**Chlorocebus sabaeus KTN1 Kinectin 1 [A0A0D9RQ20]**

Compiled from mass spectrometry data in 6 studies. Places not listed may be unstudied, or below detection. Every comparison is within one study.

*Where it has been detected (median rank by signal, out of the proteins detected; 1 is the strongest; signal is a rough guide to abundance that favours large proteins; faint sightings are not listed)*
- Vero E6 cells	#170 of 5100 (2 studies, 150 to 200)
- Vero E6 cells (Chlorocebus sabaeus with Severe acute respiratory syndrome coronavirus 2)	#270 of 4300 (5 studies, 140 to 400)
- COS-7 cells	#1000 of 7900 (1 study)